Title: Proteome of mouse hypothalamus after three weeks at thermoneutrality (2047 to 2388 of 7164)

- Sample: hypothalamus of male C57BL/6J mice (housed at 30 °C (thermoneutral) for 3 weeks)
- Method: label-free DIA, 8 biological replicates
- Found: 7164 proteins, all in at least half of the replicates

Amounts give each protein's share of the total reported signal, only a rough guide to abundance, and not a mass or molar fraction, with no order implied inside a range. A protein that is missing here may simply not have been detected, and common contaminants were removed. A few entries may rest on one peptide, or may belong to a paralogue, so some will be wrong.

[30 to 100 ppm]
Abcb7 (Iron-sulfur clusters transporter ABCB7, mitochondrial) [Q61102]; Acadsb (Short/branched chain specific acyl-CoA dehydrogenase, mitochondrial) [Q9DBL1]; Acin1 (Apoptotic chromatin condensation inducer in the nucleus) [Q9JIX8]; Acp6 (Lysophosphatidic acid phosphatase type 6) [Q8BP40]; Acsl1 (Long-chain-fatty-acid--CoA ligase 1) [P41216]; Acsl3 (Fatty acid CoA ligase Acsl3) [Q9CZW4]; Acss1 (Acetyl-coenzyme A synthetase 2-like, mitochondrial) [Q99NB1]; Adam11 (Disintegrin and metalloproteinase domain-containing protein 11) [Q9R1V4]; Adgrl1 (Adhesion G protein-coupled receptor L1) [Q80TR1].
Agfg1 (Arf-GAP domain and FG repeat-containing protein 1) [Q8K2K6]; Agrp (Agouti-related protein) [P56473]; Aifm1 (Apoptosis-inducing factor 1, mitochondrial) [Q9Z0X1]; Aimp1 (Aminoacyl tRNA synthase complex-interacting multifunctional protein 1) [P31230]; Akr1b8 (Aldose reductase-related protein 2) [P45377]; Alad (Delta-aminolevulinic acid dehydratase) [P10518]; Aldh18a1 (Delta-1-pyrroline-5-carboxylate synthase) [Q9Z110]; Aldh3a2 (Aldehyde dehydrogenase family 3 member A2) [P47740]; Aldh4a1 (Delta-1-pyrroline-5-carboxylate dehydrogenase, mitochondrial) [Q8CHT0].
Alyref (THO complex subunit 4) [O08583]; Apex1 (DNA repair nuclease/redox regulator APEX1) [P28352]; Apod (Apolipoprotein D) [P51910]; Appl1 (DCC-interacting protein 13-alpha) [Q8K3H0]; Arhgap35 (Rho GTPase-activating protein 35) [Q91YM2]; Arl6ip1 (ADP-ribosylation factor-like protein 6-interacting protein 1) [Q9JKW0]; Armc1 (Armadillo repeat-containing protein 1) [Q9D7A8]; Asap2 (Arf-GAP with SH3 domain, ANK repeat and PH domain-containing protein 2) [Q7SIG6]; Atad1 (Outer mitochondrial transmembrane helix translocase) [Q9D5T0].
Atg3 (Ubiquitin-like-conjugating enzyme ATG3) [Q9CPX6]; Atp11b (Phospholipid-transporting ATPase IF) [Q6DFW5]; Babam2 (BRISC and BRCA1-A complex member 2) [Q8K3W0]; Bckdha (2-oxoisovalerate dehydrogenase subunit alpha, mitochondrial) [P50136]; Bles03 (UPF0696 protein C11orf68 homolog) [Q8VD62]; Brsk1 (Serine/threonine-protein kinase BRSK1) [Q5RJI5]; Ca1 (Carbonic anhydrase 1) [P13634]; Cacnb2/Cacnb4/Cacnb1 (Voltage-dependent L-type calcium channel subunit beta-2) [Q8CC27]; Cacnb3/Cacnb2/Cacnb4/… (Voltage-dependent L-type calcium channel subunit beta-3) [P54285].
Carhsp1 (Calcium-regulated heat stable protein 1) [Q9CR86]; Castor2 (Cytosolic arginine sensor for mTORC1 subunit 2) [Q8CAB8]; Cat (Catalase) [P24270]; Ccar2 (Cell cycle and apoptosis regulator protein 2) [Q8VDP4]; Cd99 (CD99 antigen) [Q8VCN6]; Cdk18 (Cyclin-dependent kinase 18) [Q04899]; Celf4 (CUGBP Elav-like family member 4) [Q7TSY6]; Celsr2 (Cadherin EGF LAG seven-pass G-type receptor 2) [Q9R0M0]; Cep170 (Centrosomal protein of 170 kDa) [Q6A065].
Cisd2 (CDGSH iron-sulfur domain-containing protein 2) [Q9CQB5]; Cisd3 (CDGSH iron-sulfur domain-containing protein 3, mitochondrial) [B1AR13]; Cit (Citron Rho-interacting kinase) [P49025]; Clcn4/Clcn5 (H(+)/Cl(-) exchange transporter 4) [Q61418]; Clec2l (C-type lectin domain family 2 member L) [P0C7M9]; Clint1 (Clathrin interactor 1) [Q99KN9]; Clip1/Clip2 (CAP-Gly domain-containing linker protein 1) [Q922J3]; Clstn1 (Calsyntenin-1) [Q9EPL2]; Cnot3 (CCR4-NOT transcription complex subunit 3) [Q8K0V4].
Coasy (Bifunctional coenzyme A synthase) [Q9DBL7]; Copb2 (Coatomer subunit beta') [O55029]; Coq3 (Ubiquinone biosynthesis O-methyltransferase, mitochondrial) [Q8BMS4]; Coq9 (Ubiquinone biosynthesis protein COQ9, mitochondrial) [Q8K1Z0]; Coro7 (Coronin-7) [Q9D2V7]; Cpt1c (Palmitoyl thioesterase CPT1C) [Q8BGD5]; Creld1 (Protein disulfide isomerase Creld1) [Q91XD7]; Crppa (D-ribitol-5-phosphate cytidylyltransferase) [Q5RJG7]; Csde1 (Cold shock domain-containing protein E1) [Q91W50].
Cul2 (Cullin-2) [Q9D4H8]; Cwc27 (Spliceosome-associated protein CWC27 homolog) [Q3TKY6]; Cyp46a1 (Cholesterol 24-hydroxylase) [Q9WVK8]; Cyp51a1 (Lanosterol 14-alpha demethylase) [Q8K0C4]; Czib (CXXC motif containing zinc binding protein) [Q8BHG2]; Dag1 (Dystroglycan 1) [Q62165]; Dazap1 (DAZ-associated protein 1) [Q9JII5]; Dcps (m7GpppX diphosphatase) [Q9DAR7]; Dgkb (Diacylglycerol kinase beta) [Q6NS52].
Dhdh (Trans-1,2-dihydrobenzene-1,2-diol dehydrogenase) [Q9DBB8]; Dhrs7b (Dehydrogenase/reductase SDR family member 7B) [Q99J47]; Diras1 (GTP-binding protein Di-Ras1) [Q91Z61]; Diras2 (GTP-binding protein Di-Ras2) [Q5PR73]; Dlgap3 (Disks large-associated protein 3) [Q6PFD5]; Dmd (Dystrophin) [P11531]; Dmwd (Dystrophia myotonica WD repeat-containing protein) [Q08274]; Dnaja4 (DnaJ homolog subfamily A member 4) [Q9JMC3]; Dnajb2 (DnaJ homolog subfamily B member 2) [Q9QYI5].
Dpp3 (Dipeptidyl peptidase 3) [Q99KK7]; Drg2 (Developmentally-regulated GTP-binding protein 2) [Q9QXB9]; Dync1i2 (Cytoplasmic dynein 1 intermediate chain 2) [O88487]; Dync1li2 (Cytoplasmic dynein 1 light intermediate chain 2) [Q6PDL0]; Eea1 (Early endosome antigen 1) [Q8BL66]; Efnb3 (Ephrin-B3) [O35393]; Ehd1 (EH domain-containing protein 1) [Q9WVK4]; Eif2s3x (Eukaryotic translation initiation factor 2 subunit 3, X-linked) [Q9Z0N1]; Eif3a (Eukaryotic translation initiation factor 3 subunit A) [P23116].
Eif3d (Eukaryotic translation initiation factor 3 subunit D) [O70194]; Eif3e (Eukaryotic translation initiation factor 3 subunit E) [P60229]; Eif5a2 (Eukaryotic translation initiation factor 5A-2) [Q8BGY2]; Eif6 (Eukaryotic translation initiation factor 6) [O55135]; Elp3 (Elongator complex protein 3) [Q9CZX0]; Endog (Endonuclease G, mitochondrial) [O08600]; Entpd3 (Ectonucleoside triphosphate diphosphohydrolase 3) [Q8BFW6]; Epn2 (Epsin-2) [Q8CHU3]; Ercc4 (DNA repair endonuclease XPF) [Q9QZD4].
Ergic1 (Endoplasmic reticulum-Golgi intermediate compartment protein 1) [Q9DC16]; Exoc3 (Exocyst complex component 3) [Q6KAR6]; Fah (Fumarylacetoacetase) [P35505]; Fam136a (Protein FAM136A) [Q9CR98]; Fgf12 (Fibroblast growth factor 12) [P61329]; Fgg (Fibrinogen gamma chain) [Q8VCM7]; Flad1 (FAD synthase) [Q8R123]; Flna (Filamin-A) [Q8BTM8]; Fmr1/Fxr1/Fxr2 (Fragile X messenger ribonucleoprotein 1) [P35922].
Fn3k (Fructosamine-3-kinase) [Q9ER35]; Fnbp1 (Formin-binding protein 1) [Q80TY0]; Folh1 (Glutamate carboxypeptidase 2) [O35409]; Foxd3 (Forkhead box protein D3) [Q61060]; Fxr1 (RNA-binding protein FXR1) [Q61584]; Fyn (Tyrosine-protein kinase Fyn) [P39688]; Gabbr1 (Gamma-aminobutyric acid type B receptor subunit 1) [Q9WV18]; Gapvd1 (GTPase-activating protein and VPS9 domain-containing protein 1) [Q6PAR5]; Gbp5 (Guanylate-binding protein 5) [Q8CFB4].
Gcdh (Glutaryl-CoA dehydrogenase, mitochondrial) [Q60759]; Gclm (Glutamate--cysteine ligase regulatory subunit) [O09172]; Gga1 (ADP-ribosylation factor-binding protein GGA1) [Q8R0H9]; Ggps1 (Geranylgeranyl pyrophosphate synthase) [Q9WTN0]; Ggt7 (Glutathione hydrolase 7) [Q99JP7]; Glg1 (Golgi apparatus protein 1) [Q61543]; Gmppb (Mannose-1-phosphate guanylyltransferase catalytic subunit beta) [Q8BTZ7]; Gmpr (GMP reductase 1) [Q9DCZ1]; Gpr37 (Prosaposin receptor GPR37) [Q9QY42].
Gria2 (Glutamate receptor 2) [P23819]; Grin2a (Glutamate receptor ionotropic, NMDA 2A) [P35436]; Grm1 (Metabotropic glutamate receptor 1) [P97772]; Grpel1 (GrpE protein homolog 1, mitochondrial) [Q99LP6]; Gspt2/Gspt1 (Eukaryotic peptide chain release factor GTP-binding subunit ERF3B) [Q149F3]; Gstt1 (Glutathione S-transferase theta-1) [Q64471]; Gtf2i (General transcription factor II-I) [Q9ESZ8]; Habp4 (Intracellular hyaluronan-binding protein 4) [Q9JKS5]; Haghl (Hydroxyacylglutathione hydrolase-like protein) [Q9DB32].
Hdac11 (Histone deacetylase 11) [Q91WA3]; Hdlbp (Vigilin) [Q8VDJ3]; Hmgcl (Hydroxymethylglutaryl-CoA lyase, mitochondrial) [P38060]; Hmgcs1 (Hydroxymethylglutaryl-CoA synthase, cytoplasmic) [Q8JZK9]; Hnrnpf (Heterogeneous nuclear ribonucleoprotein F) [Q9Z2X1]; Hpx (Hemopexin) [Q91X72]; Hsd17b8 ((3R)-3-hydroxyacyl-CoA dehydrogenase) [P50171]; Hycc2 (Hyccin 2) [Q8C729]; Inpp1 (Inositol polyphosphate 1-phosphatase) [P49442].
Inpp5f (Phosphatidylinositide phosphatase SAC2) [Q8CDA1]; Ipo4 (Importin-4) [Q8VI75]; Isca2 (Iron-sulfur cluster assembly 2 homolog, mitochondrial) [Q9DCB8]; Iscu (Iron-sulfur cluster assembly enzyme ISCU) [Q9D7P6]; Isoc2a (Isochorismatase domain-containing protein 2A) [P85094]; Jam3 (Junctional adhesion molecule C) [Q9D8B7]; Kars1 (Lysine--tRNA ligase) [Q99MN1]; Kcnq2 (Potassium voltage-gated channel subfamily KQT member 2) [Q9Z351]; Khdrbs3 (KH domain-containing, RNA-binding, signal transduction-associated protein 3) [Q9R226].
Lamtor5 (Ragulator complex protein LAMTOR5) [Q9D1L9]; Lars1 (Leucine--tRNA ligase, cytoplasmic) [Q8BMJ2]; Lgals1 (Galectin-1) [P16045]; Lgi3 (Leucine-rich repeat LGI family member 3) [Q8K406]; Lrrc8a (Volume-regulated anion channel subunit LRRC8A) [Q80WG5]; Lztfl1 (Leucine zipper transcription factor-like protein 1) [Q9JHQ5]; Magi2 (Membrane-associated guanylate kinase, WW and PDZ domain-containing protein 2) [Q9WVQ1]; Magoh/Magohb (Protein mago nashi homolog) [P61327]; Manf (Mesencephalic astrocyte-derived neurotrophic factor) [Q9CXI5].
Map2k6 (Dual specificity mitogen-activated protein kinase kinase 6) [P70236]; Mapk9 (Mitogen-activated protein kinase 9) [Q9WTU6]; Mars1 (Methionine--tRNA ligase, cytoplasmic) [Q68FL6]; Mblac2 (Acyl-coenzyme A thioesterase MBLAC2) [Q8BL86]; Mbnl2/Mbnl1 (Muscleblind-like protein 2) [Q8C181]; Mccc1 (Methylcrotonoyl-CoA carboxylase subunit alpha, mitochondrial) [Q99MR8]; Me3/Me2 (NADP-dependent malic enzyme, mitochondrial) [Q8BMF3]; Metap1 (Methionine aminopeptidase 1) [Q8BP48]; Mfsd6 (Major facilitator superfamily domain-containing protein 6) [Q8CBH5].
Mgst3 (Glutathione S-transferase 3, mitochondrial) [Q9CPU4]; Micu3 (Calcium uptake protein 3, mitochondrial) [Q9CTY5]; Mlc1 (Membrane protein MLC1) [Q8VHK5]; Mmaa (Methylmalonic aciduria type A homolog, mitochondrial) [Q8C7H1]; Mobp (Myelin-associated oligodendrocyte basic protein) [Q9D2P8]; Mon2 (Protein MON2 homolog) [Q80TL7]; Mri1 (Methylthioribose-1-phosphate isomerase) [Q9CQT1]; Mrpl14 (Large ribosomal subunit protein uL14m) [Q9D1I6]; Mstn (Growth/differentiation factor 8) [O08689].
Mtfp1 (Mitochondrial fission process protein 1) [Q9CRB8]; Mtmr2 (Phosphatidylinositol-3,5-bisphosphate 3-phosphatase MTMR2) [Q9Z2D1]; Mtor (Serine/threonine-protein kinase mTOR) [Q9JLN9]; Myg1 (MYG1 exonuclease) [Q9JK81]; Myh9 (Myosin-9) [Q8VDD5]; Myo6 (Unconventional myosin-VI) [Q64331]; Myrip (Rab effector MyRIP) [Q8K3I4]; Nacad (NAC-alpha domain-containing protein 1) [Q5SWP3]; Nae1 (NEDD8-activating enzyme E1 regulatory subunit) [Q8VBW6].
Ncln (BOS complex subunit NCLN) [Q8VCM8]; Ndufaf3 (NADH dehydrogenase [ubiquinone] 1 alpha subcomplex assembly factor 3) [Q9JKL4]; Ndufaf4 (NADH dehydrogenase [ubiquinone] 1 alpha subcomplex assembly factor 4) [Q9D1H6]; Nedd4l (E3 ubiquitin-protein ligase NEDD4-like) [Q8CFI0]; Nfu1 (NFU1 iron-sulfur cluster scaffold homolog, mitochondrial) [Q9QZ23]; Nolc1 (Nucleolar and coiled-body phosphoprotein 1) [E9Q5C9]; Nop56 (Nucleolar protein 56) [Q9D6Z1]; Nrsn1 (Neurensin-1) [P97799]; Nts (Neurotensin/neuromedin N) [Q9D3P9].
Nucb1 (Nucleobindin-1) [Q02819]; Nup133 (Nuclear pore complex protein Nup133) [Q8R0G9]; Oplah (5-oxoprolinase) [Q8K010]; Oscp1 (Protein OSCP1) [Q8BHW2]; P2rx7 (P2X purinoceptor 7) [Q9Z1M0]; Pabpn1 (Polyadenylate-binding protein 2) [Q8CCS6]; Paip1 (Polyadenylate-binding protein-interacting protein 1) [Q8VE62]; Pak5 (Serine/threonine-protein kinase PAK 5) [Q8C015]; Pcbd2 (Pterin-4-alpha-carbinolamine dehydratase 2) [Q9CZL5].
Pde6d (Retinal rod rhodopsin-sensitive cGMP 3',5'-cyclic phosphodiesterase subunit delta) [O55057]; Pdyn (Proenkephalin-B) [O35417]; Peg3 (Paternally-expressed gene 3 protein) [Q3URU2]; Pgpep1 (Pyroglutamyl-peptidase 1) [Q9ESW8]; Phospho1 (Phosphoethanolamine/phosphocholine phosphatase) [Q8R2H9]; Pitpnc1 (Cytoplasmic phosphatidylinositol transfer protein 1) [Q8K4R4]; Pitpnm3 (Membrane-associated phosphatidylinositol transfer protein 3) [Q3UHE1]; Plbd2 (Putative phospholipase B-like 2) [Q3TCN2]; Plcl1/Plcl2 (Inactive phospholipase C-like protein 1) [Q3USB7].
Plxna2/Plxna4 (Plexin-A2) [P70207]; Plxnb1 (Plexin-B1) [Q8CJH3]; Plxnc1 (Plexin-C1) [Q9QZC2]; Ppil1 (Peptidyl-prolyl cis-trans isomerase-like 1) [Q9D0W5]; Ppm1b/Ppm1a (Protein phosphatase 1B) [P36993]; Ppm1e (Protein phosphatase 1E) [Q80TL0]; Ppp1r12a (Protein phosphatase 1 regulatory subunit 12A) [Q9DBR7]; Ppp1r1a (Protein phosphatase 1 regulatory subunit 1A) [Q9ERT9]; Ppp6c (Serine/threonine-protein phosphatase 6 catalytic subunit) [Q9CQR6].
Ppp6r3 (Serine/threonine-protein phosphatase 6 regulatory subunit 3) [Q922D4]; Ppt1 (Palmitoyl-protein thioesterase 1) [O88531]; Preb (Guanine nucleotide-exchange factor SEC12) [Q9WUQ2]; Prkra (Interferon-inducible double-stranded RNA-dependent protein kinase activator A) [Q9WTX2]; Prorsd1 (Prolyl-tRNA synthetase associated domain-containing protein 1) [Q9D820]; Psmd8 (26S proteasome non-ATPase regulatory subunit 8) [Q9CX56]; Psme2 (Proteasome activator complex subunit 2) [P97372]; Ptges2 (Prostaglandin E synthase 2) [Q8BWM0]; Ptgr2 (Prostaglandin reductase 2) [Q8VDQ1].
Pygl (Glycogen phosphorylase, liver form) [Q9ET01]; Q91V76 (Ester hydrolase C11orf54 homolog); Rab12 (Ras-related protein Rab-12) [P35283]; Rab3gap1 (Rab3 GTPase-activating protein catalytic subunit) [Q80UJ7]; Rab9a (Ras-related protein Rab-9A) [Q9R0M6]; Rabggtb (Geranylgeranyl transferase type-2 subunit beta) [P53612]; Rad21 (Double-strand-break repair protein rad21 homolog) [Q61550]; Rangap1 (Ran GTPase-activating protein 1) [P46061]; Rasgrf1 (Ras-specific guanine nucleotide-releasing factor 1) [P27671].
Rbm3 (RNA-binding protein 3) [O89086]; Rbm39 (RNA-binding protein 39) [Q8VH51]; Rbp1 (Retinol-binding protein 1) [Q00915]; Rcn1 (Reticulocalbin-1) [Q05186]; Recql5 (ATP-dependent DNA helicase Q5) [Q8VID5]; Relch (RAB11-binding protein RELCH) [Q148V7]; Rims1 (Regulating synaptic membrane exocytosis protein 1) [Q99NE5]; Rock1/Rock2 (Rho-associated protein kinase 1) [P70335]; Rpl22l1 (Ribosomal protein eL22-like 1) [Q9D7S7].
Rps6ka1/Rps6ka3/Rps6ka2 (Ribosomal protein S6 kinase alpha-1) [P18653]; Rwdd1 (RWD domain-containing protein 1) [Q9CQK7]; Sae1 (SUMO-activating enzyme subunit 1) [Q9R1T2]; Sap18 (Histone deacetylase complex subunit SAP18) [O55128]; Sardh (Sarcosine dehydrogenase, mitochondrial) [Q99LB7]; Sarnp (SAP domain-containing ribonucleoprotein) [Q9D1J3]; Sbds (Ribosome maturation protein SBDS) [P70122]; Scamp4 (Secretory carrier-associated membrane protein 4) [Q9JKV5]; Scarb2 (Lysosome membrane protein 2) [O35114].
Scly (Selenocysteine lyase) [Q9JLI6]; Scn3b (Sodium channel regulatory subunit beta-3) [Q8BHK2]; Sdc3 (Syndecan-3) [Q64519]; Serpina1c (Alpha-1-antitrypsin 1-3) [Q00896]; Serpinb1b/Serpinb1a (Leukocyte elastase inhibitor B) [Q8VHP7]; Serpinb6 (Serpin B6) [Q60854]; Sh3bgrl2 (SH3 domain-binding glutamic acid-rich-like protein 2) [Q8BG73]; Shank3 (SH3 and multiple ankyrin repeat domains protein 3) [Q4ACU6]; Slc12a6 (Solute carrier family 12 member 6) [Q924N4].
Slc24a4 (Sodium/potassium/calcium exchanger 4) [Q8CGQ8]; Slc25a27 (Mitochondrial uncoupling protein 4) [Q9D6D0]; Slc27a4 (Long-chain fatty acid transport protein 4) [Q91VE0]; Slc2a13 (Proton myo-inositol cotransporter) [Q3UHK1]; Slc30a1 (Proton-coupled zinc antiporter SLC30A1) [Q60738]; Slc4a8 (Electroneutral sodium bicarbonate exchanger 1) [Q8JZR6]; Slc7a11 (Cystine/glutamate transporter) [Q9WTR6]; Smap (Small acidic protein) [Q9R0P4]; Snrpe (Small nuclear ribonucleoprotein E) [P62305].
Snx17 (Sorting nexin-17) [Q8BVL3]; Snx4 (Sorting nexin-4) [Q91YJ2]; Snx5 (Sorting nexin-5) [Q9D8U8]; Sorbs1 (Sorbin and SH3 domain-containing protein 1) [Q62417]; Spag9/Mapk8ip3 (C-Jun-amino-terminal kinase-interacting protein 4) [Q58A65]; Spcs2 (Signal peptidase complex subunit 2) [Q9CYN2]; Srgap2 (SLIT-ROBO Rho GTPase-activating protein 2) [Q91Z67]; Srsf10 (Serine/arginine-rich splicing factor 10) [Q9R0U0]; Ssr4 (Translocon-associated protein subunit delta) [Q62186].
Stam (Signal transducing adapter molecule 1) [P70297]; Stim1 (Stromal interaction molecule 1) [P70302]; Stk26/Stk24/Stk25 (Serine/threonine-protein kinase 26) [Q99JT2]; Strbp (Spermatid perinuclear RNA-binding protein) [Q91WM1]; Strn3 (Striatin-3) [Q9ERG2]; Stub1 (E3 ubiquitin-protein ligase CHIP) [Q9WUD1]; Stx6 (Syntaxin-6) [Q9JKK1]; Stxbp5 (Syntaxin-binding protein 5) [Q8K400]; Sv2c/Sv2b (Synaptic vesicle glycoprotein 2C) [Q69ZS6].
Sytl4 (Synaptotagmin-like protein 4) [Q9R0Q1]; Tac3 (Tachykinin-3) [P55099]; Tagln2 (Transgelin-2) [Q9WVA4]; Tars1 (Threonine--tRNA ligase 1, cytoplasmic) [Q9D0R2]; Tbc1d24 (TBC1 domain family member 24) [Q3UUG6]; Tbcc (Tubulin-specific chaperone C) [Q8VCN9]; Tgm2 (Protein-glutamine gamma-glutamyltransferase 2) [P21981]; Thnsl1 (Threonine synthase-like 1) [Q8BH55]; Thyn1 (Thymocyte nuclear protein 1) [Q91YJ3].
Timm50 (Mitochondrial import inner membrane translocase subunit TIM50) [Q9D880]; Timm8b (Mitochondrial import inner membrane translocase subunit Tim8 B) [P62077]; Tktl1 (Transketolase-like protein 1) [Q99MX0]; Tln1 (Talin-1) [P26039]; Tmed4 (Transmembrane emp24 domain-containing protein 4) [Q8R1V4]; Tmem126a (Transmembrane protein 126A) [Q9D8Y1]; Tmem163 (Transmembrane protein 163) [Q8C996]; Tomm40 (Mitochondrial import receptor subunit TOM40 homolog) [Q9QYA2]; Tpd52l1 (Tumor protein D53) [O54818].
Tsc22d1 (TSC22 domain family protein 1) [P62500]; Tsfm (Elongation factor Ts, mitochondrial) [Q9CZR8]; Tsnax (Translin-associated protein X) [Q9QZE7]; Tspan2 (Tetraspanin-2) [Q922J6]; Txn2 (Thioredoxin, mitochondrial) [P97493]; U2af1 (Splicing factor U2AF 35 kDa subunit) [Q9D883]; Uba3 (NEDD8-activating enzyme E1 catalytic subunit) [Q8C878]; Uba5 (Ubiquitin-like modifier-activating enzyme 5) [Q8VE47]; Ube2q1/Ube2q2 (Ubiquitin-conjugating enzyme E2 Q1) [Q7TSS2].
Ube2r2 (Ubiquitin-conjugating enzyme E2 R2) [Q6ZWZ2]; Ube2z (Ubiquitin-conjugating enzyme E2 Z) [Q3UE37]; Ube3c (Ubiquitin-protein ligase E3C) [Q80U95]; Ubl4a (Ubiquitin-like protein 4A) [P21126]; Uqcc2 (Ubiquinol-cytochrome c reductase complex assembly factor 2) [Q9CQY6]; Usp4/Usp15/Usp11 (Ubiquitin carboxyl-terminal hydrolase 4) [P35123]; Usp7 (Ubiquitin carboxyl-terminal hydrolase 7) [Q6A4J8]; Vamp7 (Vesicle-associated membrane protein 7) [P70280]; Vps18 (Vacuolar protein sorting-associated protein 18 homolog) [Q8R307].
Vti1b (Vesicle transport through interaction with t-SNAREs homolog 1B) [O88384]; Vwa5b1 (von Willebrand factor A domain-containing protein 5B1) [A9Z1V5]; Wasl (Actin nucleation-promoting factor WASL) [Q91YD9]; Wdr13 (WD repeat-containing protein 13) [Q91V09]; Wdr45b (WD repeat domain phosphoinositide-interacting protein 3) [Q9CR39]; Wdr5 (WD repeat-containing protein 5) [P61965]; Wdr54 (WD repeat-containing protein 54) [Q9R0D8]; Wdr81 (WD repeat-containing protein 81) [Q5ND34]; Yes1 (Tyrosine-protein kinase Yes) [Q04736].